## Elongin B (ELOB) in Macaca fascicularis

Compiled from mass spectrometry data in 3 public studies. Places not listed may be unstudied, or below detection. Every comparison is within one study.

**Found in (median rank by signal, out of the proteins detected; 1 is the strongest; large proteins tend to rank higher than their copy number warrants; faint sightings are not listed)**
• cerebral cortex	rank 870 of 5300 (1 study)
• spinal cord	rank 930 of 5200 (1 study)
• liver	rank 1700 of 4300 (1 study)

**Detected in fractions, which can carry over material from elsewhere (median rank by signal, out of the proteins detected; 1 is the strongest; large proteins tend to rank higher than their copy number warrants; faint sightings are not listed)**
• cerebral cortex, synaptosomes	rank 510 of 7900 (1 study)